== Isoleucylglycine ==

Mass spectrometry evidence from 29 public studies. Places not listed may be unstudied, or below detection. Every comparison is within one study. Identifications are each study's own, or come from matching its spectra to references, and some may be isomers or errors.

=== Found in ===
- blood plasma (Homo sapiens) [7 studies]
- cecal contents (Mus musculus) [3 studies]
- skeletal muscle (Bos taurus) [2 studies]
- blood serum (Homo sapiens) [2 studies]
- feces (Homo sapiens) [2 studies]
- blood serum (Mus musculus) [2 studies]
- colon contents (Mus musculus) [2 studies]
- right ventricle (Rattus norvegicus) [2 studies]
- MDCK cells (Canis lupus familiaris) [1 study]
- scalp (Homo sapiens) [1 study]
- blood serum (Homo sapiens with Plasmodium falciparum) [1 study]
- liver (Homo sapiens) [1 study]
- fallopian tube epithelial cells (Homo sapiens) [1 study]
- ovarian cancer cells (Homo sapiens) [1 study]
- red blood cells (Homo sapiens) [1 study]
- cecal contents (Mus musculus with Clostridioides difficile) [1 study]
- lung (Mus musculus) [1 study]
- feces (Mus musculus) [1 study]
- cecum (Mus musculus with Escherichia coli) [1 study]
- cecum (Mus musculus) [1 study]
- cultured kidney cells (Mus musculus) [1 study]
- heart (Mus musculus) [1 study]
- colon mucosa (Mus musculus) [1 study]
- stomach contents (Mus musculus) [1 study]
- proximal small intestine contents (Mus musculus) [1 study]
- mid small intestine contents (Mus musculus) [1 study]
- distal small intestine contents (Mus musculus) [1 study]
- gastrocnemius muscle (Mus musculus) [1 study]
- rumen fluid (Ovis aries) [1 study]
- feces (microbial community with Homo sapiens) [1 study]

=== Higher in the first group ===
- stool of people with primary Clostridioides difficile infection | week 4 vs week 1 after diagnosis | 2.2× (n=36)
- gastrocnemius muscle of young (8-week-old) male mice | KPC tumor-bearing vs saline control, young mice | 2.7× (n=5)

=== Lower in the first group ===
- caecal contents of adult male conventional C57BL/6J mice | restraint stress (collected immediately) vs naive | 2.1× (n=7)
- luminal contents of the cecum of C57BL/6 mice | amoxicillin vs vehicle | 4× (n=6)
- luminal contents of the colon of C57BL/6 mice | amoxicillin vs vehicle | 2.1× (n=5)
- luminal contents of the distal small intestine of C57BL/6 mice | amoxicillin vs vehicle | 2.7× (n=6)
- cooked pectoralis profundus muscle of Black Angus cattle | pasture-finished vs grain-finished | 2.3× (n=18)
- longissimus dorsi muscle (ribeye) of Black Angus cattle | grass-fed (pasture-finished) vs grain-fed | 3.8× (n=8)